## Regulator of microtubule dynamics protein 1 (Rmdn1) in Rattus norvegicus [Q4G069]

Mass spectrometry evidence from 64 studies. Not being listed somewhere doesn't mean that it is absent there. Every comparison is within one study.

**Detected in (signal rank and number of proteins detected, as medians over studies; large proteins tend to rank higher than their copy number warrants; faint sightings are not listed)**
* left ventricle | #400 of 5400 (1 study)
* right ventricle | #390 of 3200 (2 studies, 350 to 420)
* heart left ventricle | #420 of 3300 (5 studies, 350 to 890)
* right atrium | #550 of 5700 (1 study)
* left atrium | #590 of 5600 (1 study)
* kidney tubules | #630 of 5900 (1 study)
* heart ventricle | #460 of 2100 (1 study)
* heart | #470 of 2100 (13 studies, middle half 420 to 500)
* glomerulus | #850 of 6200 (1 study)
* kidney | #910 of 4000 (6 studies, 670 to 2600)
* muscle | #640 of 1400 (1 study)
* frontal cortex | #1500 of 6700 (1 study)
* skeletal muscle | #830 of 1700 (1 study)
* neurointermediate lobe of pituitary | #1800 of 7400 (2 studies, 1800 to 1900)
* lateral septum | #1400 of 3800 (1 study)
* liver | #1400 of 3300 (10 studies, middle half 1300 to 1400)
* atrial cardiomyocytes | #1700 of 4400 (1 study)
* spermatocytes | #1700 of 4300 (1 study)
* cardiomyocyte-neuron co-culture | #1300 of 2500 (1 study)
* INS-1E cells | #2700 of 10000 (1 study)
* spermatids | #1800 of 4200 (1 study)
* Sertoli cells | #1900 of 4400 (1 study)
* cardiomyocytes | #2000 of 4700 (2 studies, 1900 to 2000)
* spinal cord | #2200 of 5500 (4 studies, 1500 to 3700)
* cerebral cortex | #2000 of 3900 (1 study)
* INS-1 832/13 cells | #1800 of 3200 (1 study)
* bone marrow mesenchymal stromal cells | #3000 of 7300 (1 study)
* prostate | #2200 of 3900 (1 study)
* hippocampus | #3000 of 6200 (4 studies, 2000 to 4100)
* R28 cells | #2400 of 4200 (1 study)
* oligodendrocyte precursor cells | #2200 of 3400 (1 study)
* brain | #2900 of 5800 (2 studies, 2000 to 3800)
* cerebellar white matter | #3000 of 4900 (1 study)
* trigeminal ganglion | #3200 of 4800 (1 study)
* cerebellum molecular layer | #3500 of 5100 (1 study)
* NR8383 cells | #3800 of 6000 (1 study)
* primitive heart tube | #4600 of 7100 (1 study)

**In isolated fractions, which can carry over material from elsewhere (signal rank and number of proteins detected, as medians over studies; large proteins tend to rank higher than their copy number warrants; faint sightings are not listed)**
* right ventricle, mitochondria | #440 of 2500 (1 study)
* frontal cortex, synaptosomes | #1200 of 6700 (1 study)
* INS-1E cells, membranes | #1500 of 9300 (1 study)

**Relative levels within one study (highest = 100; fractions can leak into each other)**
* right ventricle 100, left ventricle 75, right atrium 43, left atrium 42
* heart 100, kidney 74, skeletal muscle 63, liver 27, down to lung 6
* fractions of INS-1E cells: membranes 100, whole 48, nucleus 22, cytoplasm 7

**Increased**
* 3 days of differentiation vs undifferentiated myoblasts — membrane-enriched fraction of rat L6 myoblast cell line differentiated into myotubes — 1.5x (n=3)
* 7-day myotubes vs undifferentiated myoblasts — membrane-enriched fraction of rat L6 myoblast cell line differentiated into myotubes — 1.8x (n=3)

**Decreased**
* Tbx18 transduction vs GFP transduction — neonatal rat ventricular myocytes in culture — 1.6x (n=5)

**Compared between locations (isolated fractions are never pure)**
* cytoplasm vs total lysate — Rattus norvegicus INS-1E cells — 10x lower (n=3)
* membrane fraction vs total lysate — Rattus norvegicus INS-1E cells — 1.7x higher (n=3)
* nucleus vs total lysate — Rattus norvegicus INS-1E cells — 2.3x lower (n=3)
* kidney vs lung — Rattus norvegicus — 13x higher (n=8, technical repeats)
* kidney vs liver — Rattus norvegicus — 2.4x higher (n=3)
* left atrium vs left ventricle — heart tissue of rats — 1.8x lower (n=3)
* lung vs kidney — Rattus norvegicus — 3.3x lower (n=4)
* skeletal muscle vs liver, both fresh frozen — Rattus norvegicus — 3.3x higher (n=4)
* right atrium vs right ventricle — heart tissue of rats — 2.3x lower (n=3)
* testis vs liver, both fresh frozen — Rattus norvegicus — 1.8x lower (n=4)
* testis vs kidney — Rattus norvegicus — 5x lower (n=4)